RAB3GAP2, Rab3 GTPase-activating protein non-catalytic subunit in Homo sapiens (entries 1 to 282 of 848)

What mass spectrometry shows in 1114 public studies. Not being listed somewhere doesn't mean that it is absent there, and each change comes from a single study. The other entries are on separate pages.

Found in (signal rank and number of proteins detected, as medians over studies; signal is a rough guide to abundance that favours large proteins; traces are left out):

• LM2 cells	rank 150 of 7400 (1 study)
• GSC456 glioblastoma stem cells	rank 290 of 7000 (1 study)
• MDA-MB-231-LM2 cells	rank 270 of 5600 (1 study)
• cultured breast cell line	rank 330 of 6900 (1 study)
• THP-1 macrophages (Homo sapiens with Vaccinia virus)	rank 360 of 7200 (1 study)
• MEL202 R625G-DEG cells	rank 410 of 7900 (1 study)
• K029A cells	rank 380 of 6600 (1 study)
• osteoblasts	rank 400 of 7100 (1 study)
• OCI-Ly1 cells	rank 460 of 7900 (1 study)
• RC-K8 cells	rank 480 of 7800 (1 study)
• SCC13 cells	rank 380 of 4400 (1 study)
• fibroblasts (Homo sapiens with Murine respirovirus)	rank 500 of 7300 (1 study)
• MRC-5 cells (Homo sapiens with Simian adenovirus Y25 with Severe acute respiratory syndrome coronavirus 2)	rank 480 of 5900 (1 study)
• A549 cells (Homo sapiens with Simian adenovirus Y25 with Severe acute respiratory syndrome coronavirus 2)	rank 510 of 6400 (1 study)
• OPM-2 cells	rank 580 of 8100 (1 study)
• iPSC-derived neuronal cells	rank 570 of 7600 (1 study)
• fibroblasts (Homo sapiens with Human betaherpesvirus 5)	rank 550 of 6900 (1 study)
• D283 Med cells	rank 650 of 9600 (1 study)
• prefrontal cortex	rank 610 of 8500 (1 study)
• TEX cells	rank 580 of 6800 (1 study)
• pleura	rank 560 of 5500 (1 study)
• osteosarcoma cells	rank 630 of 7100 (1 study)
• UPMD2 cells	rank 420 of 3200 (1 study)
• kidney tubular epithelial cells	rank 760 of 9200 (1 study)
• NCI-H1568 cells	rank 720 of 7200 (1 study)
• HFFF-TERT fibroblasts (Homo sapiens with human cytomegalovirus)	rank 640 of 5800 (1 study)
• testis	rank 640 of 5700 (1 study)
• Panc 10.05 cells	rank 640 of 5500 (1 study)
• HCCLM3 cells	rank 660 of 5800 (1 study)
• SK-BR-3 cells	rank 660 of 5600 (3 studies, 350 to 1200)
• 1BR3-hTERT cells	rank 770 of 7400 (1 study)
• Hep3B2.1-7 cells	rank 720 of 6600 (1 study)
• giant cell tumor of bone cells	rank 770 of 7000 (1 study)
• urothelial cells	rank 820 of 7500 (1 study)
• urothelial cells (Homo sapiens with BK polyomavirus)	rank 830 of 7500 (1 study)
• WM239A cells	rank 810 of 7200 (1 study)
• LP-1 cells	rank 860 of 8100 (1 study)
• HFFF-TERT fibroblasts	rank 800 of 6900 (2 studies, 590 to 1000)
• A549-hACE2 cells (Homo sapiens with Severe acute respiratory syndrome coronavirus 2)	rank 790 of 6700 (1 study)
• iPSC-derived neural cells	rank 880 of 8300 (1 study)
• blood	rank 570 of 3400 (1 study)
• iPSC-derived retinal pigment epithelium	rank 860 of 7600 (1 study)
• HFFF-TERT fibroblasts (Homo sapiens with Vaccinia virus)	rank 830 of 6900 (2 studies, 590 to 1100)
• A549-hACE2 cells	rank 820 of 6700 (1 study)
• fibroblasts (Homo sapiens with human cytomegalovirus)	rank 830 of 6600 (1 study)
• HFFF-TERT fibroblasts (Homo sapiens with Human betaherpesvirus 5)	rank 870 of 7000 (2 studies, 690 to 1000)
• blood platelets	rank 630 of 3700 (2 studies, 300 to 960)
• placenta barrier model	rank 880 of 7000 (1 study)
• head and neck squamous cell carcinoma tumor	rank 1000 of 9200 (1 study)
• U1 cells (Homo sapiens with Human immunodeficiency virus 1)	rank 850 of 6400 (1 study)
• cervical squamous cell carcinoma cells	rank 870 of 6300 (1 study)
• cancer cell lines	rank 920 of 6900 (2 studies, 710 to 1100)
• HaCaT cells (Homo sapiens with Human alphaherpesvirus 1)	rank 840 of 5800 (1 study)
• embryoid bodies	rank 940 of 7200 (1 study)
• bone marrow stromal stem cells	rank 680 of 3700 (1 study)
• SNU-423 cells	rank 910 of 6600 (1 study)
• mesangial cells	rank 940 of 6800 (1 study)
• differentiated neural progenitor cells	rank 870 of 5900 (1 study)
• low-grade serous ovarian cancer cells	rank 660 of 3400 (1 study)
• COR-L24 cells	rank 1100 of 8500 (1 study)
• stem cell-derived cerebral organoids	rank 850 of 5600 (1 study)
• lymphoblastoid cells	rank 690 of 3600 (2 studies, 410 to 970)
• NB1 cells	rank 1100 of 8300 (2 studies, 420 to 1700)
• pericytes	rank 940 of 6500 (1 study)
• umbilical cord blood	rank 550 of 2200 (1 study)
• MDA-MB-468 cells	rank 930 of 6200 (4 studies, 370 to 1100)
• MRC-5 cells	rank 820 of 4700 (2 studies, 500 to 1100)
• MCF7 and T47D cells	rank 1000 of 7400 (1 study)
• NALM-6 cells	rank 1100 of 8100 (1 study)
• pancreatic stellate cells	rank 800 of 4200 (1 study)
• SCaBER cells	rank 910 of 5400 (1 study)
• Huh7 cells (Homo sapiens with SARS coronavirus)	rank 1000 of 6500 (1 study)
• TT cells	rank 1100 of 8100 (1 study)
• SW1990 cells	rank 1100 of 7000 (1 study)
• ARPE-19 cells	rank 1000 of 6600 (2 studies, 1000 to 1100)
• iPSC-derived microglia	rank 1000 of 6500 (3 studies, 370 to 2300)
• lentoid bodies	rank 1200 of 8700 (1 study)
• NCI-H660 cells	rank 1300 of 9500 (1 study)
• Hs 578T cells	rank 970 of 5600 (2 studies, 970 to 980)
• 1321N1 cells	rank 1400 of 11000 (1 study)
• UPMM2 cells	rank 720 of 3000 (1 study)
• peripheral blood mononuclear cells	rank 1000 of 6100 (4 studies, 790 to 3100)
• BJ fibroblasts	rank 660 of 2500 (1 study)
• pancreatic neuroendocrine neoplasm	rank 1100 of 7000 (1 study)
• meibomian gland carcinoma cells	rank 820 of 3800 (1 study)
• pericytes (Homo sapiens with Human immunodeficiency virus 1 with Severe acute respiratory syndrome coronavirus 2)	rank 1100 of 6500 (1 study)
• renal proximal tubular epithelial cells	rank 1200 of 7500 (1 study)
• renal proximal tubular epithelial cells (Homo sapiens with BK polyomavirus)	rank 1200 of 7500 (1 study)
• hTERT RPE-1 cells	rank 1200 of 7100 (3 studies, 730 to 1600)
• BxPC-3 cells	rank 800 of 3300 (3 studies, 790 to 1600)
• mammary xenograft tumor (Homo sapiens with Mus musculus)	rank 1200 of 8100 (1 study)
• A-498 cells	rank 1000 of 5300 (2 studies, 440 to 1600)
• soleus muscle	rank 1100 of 5800 (1 study)
• iPSC-derived astrocytes (Homo sapiens with JC polyomavirus)	rank 1200 of 7600 (1 study)
• iPSC-derived cardioids	rank 940 of 4600 (1 study)
• monocyte-derived dendritic cells	rank 640 of 2100 (1 study)
• bone marrow mesenchymal stem cells	rank 890 of 4000 (3 studies, 350 to 1100)
• ovarian clear cell carcinoma cells	rank 1100 of 6100 (1 study)
• T24 cells	rank 1200 of 7700 (2 studies, 380 to 2100)
• medulloblastoma	rank 1200 of 7700 (2 studies, 1100 to 1400)
• 293T cells (Homo sapiens with Severe acute respiratory syndrome coronavirus 2)	rank 1200 of 7600 (1 study)
• interventricular septum	rank 1100 of 5400 (1 study)
• TIG-3 cells	rank 1200 of 6700 (1 study)
• OKF6/TERT1 cells	rank 930 of 4100 (1 study)
• T-ALL cells	rank 1300 of 7500 (1 study)
• MM6 cells	rank 1100 of 5900 (1 study)
• Huh7 cells (Homo sapiens with MERS coronavirus)	rank 1200 of 6900 (1 study)
• BJ-5ta cells	rank 1200 of 6400 (1 study)
• hepatic stellate cells	rank 1200 of 6400 (1 study)
• U937 cells	rank 1100 of 5400 (6 studies, 770 to 2300)
• synovial membrane	rank 1200 of 7000 (1 study)
• HPAC cells	rank 1200 of 6100 (1 study)
• RERF-LC-KJ cells	rank 860 of 3300 (1 study)
• SaOS-2 cells	rank 1300 of 7000 (1 study)
• premotor cortex	rank 920 of 3700 (1 study)
• THP-1 cells (Homo sapiens with Semliki Forest virus)	rank 1100 of 4900 (1 study)
• hippocampus	rank 990 of 4200 (3 studies, 920 to 1400)
• pericytes (Homo sapiens with Severe acute respiratory syndrome coronavirus 2)	rank 1200 of 6500 (1 study)
• BT-549 cells	rank 1300 of 7000 (3 studies, 820 to 1600)
• nasal mucosa	rank 970 of 4000 (1 study)
• SIG-M5 cells	rank 1200 of 5800 (1 study)
• colon organoids	rank 1100 of 5400 (2 studies, 600 to 1700)
• white matter	rank 1100 of 5200 (2 studies, 470 to 1800)
• PSN1 cells	rank 1500 of 8900 (1 study)
• AsPC-1 cells	rank 1100 of 5300 (2 studies, 780 to 1500)
• Mono-Mac-6 cells	rank 1200 of 6000 (1 study)
• SKM-1 cells	rank 1200 of 6000 (1 study)
• HL-60 cells	rank 1200 of 5500 (4 studies, 750 to 2100)
• stem cell-derived cardiomyocyte aggregates	rank 990 of 4000 (1 study)
• JeKo-1 cells	rank 1200 of 5500 (1 study)
• SGBS preadipocytes	rank 810 of 2600 (1 study)
• medulloblastoma tumor	rank 1500 of 8300 (1 study)
• HFFF2 cells (Homo sapiens with Human betaherpesvirus 5)	rank 1300 of 6800 (1 study)
• A673 cells	rank 1200 of 5900 (2 studies, 710 to 1800)
• circulating osteoprogenitor cells	rank 870 of 2900 (1 study)
• HFF-1 cells (Homo sapiens with Human betaherpesvirus 5)	rank 1200 of 5100 (1 study)
• cortical organoids	rank 1100 of 4900 (4 studies, 640 to 1500)
• liver sinusoidal endothelial cells	rank 1400 of 6800 (1 study)
• pancreatic tumor	rank 1400 of 7600 (3 studies, 1100 to 2500)
• A2780 cells	rank 1400 of 7300 (3 studies, 1100 to 1700)
• CHP-212 cells	rank 720 of 1900 (1 study)
• fibroblastic foci	rank 850 of 2700 (1 study)
• induced neurons	rank 1300 of 5900 (5 studies, 860 to 2000)
• glioblastoma cells	rank 1400 of 6800 (4 studies, 600 to 2100)
• OECM-1 cells	rank 1400 of 6700 (1 study)
• THP-1 macrophages	rank 1200 of 4800 (8 studies, middle half 940 to 1700)
• iPSC-derived cortical neurons	rank 1200 of 5500 (2 studies, 360 to 2100)
• KM12L4a cells	rank 1300 of 5600 (1 study)
• cancer-associated fibroblasts	rank 1400 of 6700 (2 studies, 820 to 1900)
• 92-1 cells	rank 910 of 2900 (1 study)
• Ramos cells	rank 1100 of 4500 (5 studies, 740 to 2900)
• BT-20 cells	rank 1300 of 6000 (2 studies, 550 to 2100)
• lymphoma cell lines	rank 1600 of 9100 (1 study)
• KYSE-270 cells	rank 1500 of 8300 (1 study)
• SKOV3-IP1 cells	rank 1300 of 6300 (1 study)
• CD4+CCR6+ T cells	rank 1200 of 5000 (1 study)
• Caco-2 cells (Homo sapiens with Severe acute respiratory syndrome coronavirus 2)	rank 1200 of 5100 (4 studies, 910 to 1800)
• KBM-7 cells	rank 1500 of 7500 (1 study)
• T2 cells	rank 1200 of 4700 (1 study)
• UPMM3 cells	rank 980 of 3200 (1 study)
• cultured cancer cells	rank 1600 of 8300 (1 study)
• cholangiocytes	rank 1500 of 7500 (1 study)
• cultured adipocytes	rank 1300 of 6000 (1 study)
• MFM223 and MDA-MB-231 cells	rank 1400 of 6900 (1 study)
• OCI-AML5 cells	rank 1300 of 5900 (1 study)
• SUM159PT cells	rank 1300 of 5600 (5 studies, 360 to 2600)
• mesenchymal stem cells	rank 1400 of 6300 (3 studies, 510 to 1400)
• foreskin fibroblasts	rank 1200 of 5100 (2 studies, 800 to 1700)
• entorhinal cortex	rank 1200 of 4800 (1 study)
• THP-1 cells	rank 1200 of 4400 (19 studies, middle half 1000 to 1600)
• NT2-D1 cells	rank 1200 of 4800 (1 study)
• melanoma	rank 1500 of 7300 (3 studies, 1200 to 3300)
• mammary epithelial and breast cancer cell lines	rank 1200 of 4300 (1 study)
• substantia nigra	rank 1300 of 5000 (2 studies, 810 to 1700)
• induced pluripotent stem cells	rank 1500 of 7300 (18 studies, middle half 1200 to 2000)
• HFFF2 cells	rank 1500 of 6700 (1 study)
• CA1 region of hippocampus	rank 1300 of 5300 (1 study)
• lung microvascular endothelial cells	rank 1200 of 4600 (1 study)
• tumor	rank 1400 of 6200 (1 study)
• fibroblasts	rank 1500 of 6800 (5 studies, 500 to 2300)
• aortic smooth muscle cells	rank 1300 of 5300 (1 study)
• LS1034 cells	rank 1600 of 7900 (1 study)
• hepatic progenitor cells	rank 1000 of 3400 (1 study)
• pancreatic duct-like organoids	rank 1300 of 5200 (2 studies, 900 to 1700)
• A549 cells (Homo sapiens with Human adenovirus C serotype 5)	rank 1400 of 5600 (1 study)
• thymus	rank 1000 of 3100 (1 study)
• SK-MEL-28 cells	rank 1500 of 7000 (2 studies, 1100 to 2000)
• SiHa cells	rank 700 of 1400 (1 study)
• C-33 A cells	rank 680 of 1400 (1 study)
• PC-3 cells	rank 1400 of 5800 (10 studies, middle half 1300 to 1700)
• HUVEC-CS cells	rank 1400 of 5900 (1 study)
• N/TERT keratinocytes	rank 1300 of 4700 (1 study)
• KG-1 cells	rank 1400 of 6000 (1 study)
• retinal pigment epithelium	rank 1600 of 7100 (1 study)
• Ewing sarcoma xenograft tumors (Homo sapiens with Mus musculus)	rank 1400 of 5600 (1 study)
• 293T cells	rank 1400 of 5400 (2 studies, 1200 to 1500)
• K562 cells	rank 1400 of 5900 (23 studies, middle half 1000 to 1900)
• Flp-In T-REx 293 cells	rank 1700 of 8300 (1 study)
• Caco-2 cells	rank 1400 of 5200 (5 studies, 56 to 1600)
• OCI-AML2 cells	rank 1400 of 5200 (2 studies, 1300 to 1500)
• esophagus	rank 1400 of 5800 (3 studies, 1100 to 1700)
• SK-N-BE(2) cells (Homo sapiens with Human alphaherpesvirus 3)	rank 1400 of 5600 (1 study)
• proximal tubular epithelial cells	rank 1500 of 6400 (1 study)
• synovial fibroblasts	rank 1500 of 6000 (1 study)
• ME-1 cells	rank 1400 of 5800 (1 study)
• hepatocyte-like cells	rank 1100 of 3300 (1 study)
• SW1463 cells	rank 1800 of 8600 (1 study)
• bronchial epithelial cells (Homo sapiens with Severe acute respiratory syndrome coronavirus 2)	rank 1400 of 5400 (1 study)
• RKO cells	rank 1400 of 5600 (8 studies, middle half 1300 to 1700)
• oocytes	rank 830 of 1900 (1 study)
• saliva	rank 610 of 1000 (1 study)
• endothelial cells	rank 1300 of 4300 (1 study)
• OVCAR-3 cells	rank 1800 of 8700 (2 studies, 1500 to 2000)
• Purkinje cells	rank 1100 of 3400 (1 study)
• RS4;11 cells	rank 1500 of 5800 (1 study)
• colon goblet cells	rank 1600 of 6800 (1 study)
• bronchial epithelial cells (Homo sapiens with Severe acute respiratory syndrome-related coronavirus)	rank 1400 of 5400 (1 study)
• Tig120 fibroblasts	rank 1100 of 3500 (1 study)
• MKL-1 cells (Homo sapiens with Merkel cell polyomavirus)	rank 1200 of 3900 (1 study)
• dermal microvascular endothelial cells	rank 1600 of 6700 (2 studies, 1200 to 2000)
• perirhinal cortex	rank 1400 of 4900 (1 study)
• iPSC-derived cardiac cells	rank 1600 of 6800 (1 study)
• OVCAR-8 cells	rank 1600 of 6300 (2 studies, 1100 to 2000)
• SET-2 cells	rank 1500 of 5900 (1 study)
• kidney organoids	rank 1200 of 3500 (1 study)
• valve interstitial cells	rank 1700 of 7600 (1 study)
• MUTZ-3 cells	rank 1300 of 4200 (1 study)
• JJN-3 cells	rank 1800 of 8400 (1 study)
• iPS cells	rank 1100 of 3400 (5 studies, 820 to 1700)
• DKFZ-BT66 cells	rank 1500 of 5700 (1 study)
• AGS cells	rank 1400 of 5300 (3 studies, 1400 to 1800)
• CHME3 cells	rank 1200 of 3800 (1 study)
• SH-SY5Y cells	rank 1700 of 7100 (15 studies, middle half 1200 to 2200)
• A549 cells	rank 1600 of 6400 (25 studies, middle half 1200 to 2000)
• neuroepithelial stem cells	rank 1100 of 3200 (1 study)
• organotypic epidermis	rank 1600 of 6700 (1 study)
• esophageal epithelium	rank 1000 of 2500 (1 study)
• 2-cell embryo	rank 1600 of 6100 (1 study)
• embryonic stem cells	rank 1700 of 7200 (5 studies, 550 to 2000)
• kidney tubulointerstitium	rank 1700 of 6800 (1 study)
• ML-2 cells	rank 1500 of 5800 (1 study)
• OV81.2 cells	rank 1700 of 7200 (1 study)
• HAP1 cells	rank 1700 of 7000 (12 studies, middle half 1300 to 2000)
• LNCaP AI cells	rank 1700 of 6700 (1 study)
• iPSC-derived neurons	rank 1700 of 6800 (6 studies, 1500 to 2800)
• gastric tumor tissue	rank 780 of 1500 (1 study)
• colorectal cancer organoids	rank 1600 of 6300 (2 studies, 1300 to 2000)
• temporal cortex	rank 1400 of 4800 (2 studies, 1200 to 1700)
• SK-N-SH cells (Homo sapiens with West Nile virus)	rank 1200 of 3200 (1 study)
• germinal vesicle oocytes	rank 1600 of 6000 (1 study)
• PNT1A cells	rank 1500 of 5300 (1 study)
• metastatic pancreatic ductal adenocarcinoma tumor	rank 1700 of 7000 (1 study)
• iPSC-derived myoblasts	rank 1600 of 5700 (1 study)
• HPNE cells	rank 1500 of 4900 (1 study)
• DKFZ-BT40 cells	rank 1600 of 5600 (1 study)
• PL-21 cells	rank 1600 of 5700 (1 study)
• MOLT-4 cells	rank 1600 of 5600 (2 studies, 1300 to 1900)
• Kasumi-1 cells	rank 1400 of 4500 (3 studies, 1100 to 1700)
• EOL-1 cells	rank 1600 of 5900 (1 study)
• MCF10A cells	rank 1400 of 4500 (10 studies, middle half 1200 to 1800)
• N/TERT-1 keratinocytes	rank 1800 of 6900 (1 study)
• macrophages	rank 1300 of 3600 (2 studies)
• U-87 MG cells	rank 1500 of 5200 (4 studies, 930 to 1800)
• dermal lymphatic endothelial cells	rank 1400 of 4600 (1 study)
• RD cells	rank 1900 of 7700 (2 studies, 1800 to 1900)
• bone marrow plasma cells	rank 1500 of 4900 (2 studies, 670 to 2300)
• limbal epithelial stem cells	rank 1400 of 4100 (1 study)
• iPSC-derived dopaminergic neurons	rank 2000 of 8800 (1 study)
• platelets	rank 1300 of 3500 (5 studies, 600 to 1600)
• H9 embryonic stem cells	rank 1400 of 4600 (1 study)
• HFF-1 cells	rank 1500 of 4700 (4 studies, 1200 to 1700)
• hippocampal graft (Homo sapiens with Mus musculus)	rank 1900 of 7600 (1 study)
• skeletal muscle	rank 1500 of 4900 (2 studies, 700 to 2300)
• kidney cortex	rank 1700 of 6200 (1 study)
• OCI-AML3 cells	rank 1400 of 4300 (3 studies, 1200 to 2500)
• Huh7 cells	rank 1900 of 7500 (8 studies, middle half 1400 to 2400)
• lung	rank 1600 of 5800 (5 studies, 1100 to 2600)
• MIA PaCa-2 cells	rank 1700 of 6100 (9 studies, middle half 1300 to 2100)
• chronic lymphocytic leukemia cells	rank 1300 of 3800 (3 studies, 720 to 2200)
• MelJuSo cells	rank 1500 of 5000 (2 studies, 1100 to 2000)
• blood outgrowth endothelial cells	rank 2000 of 8300 (1 study)
• Flp-In 293 cells	rank 1900 of 7700 (1 study)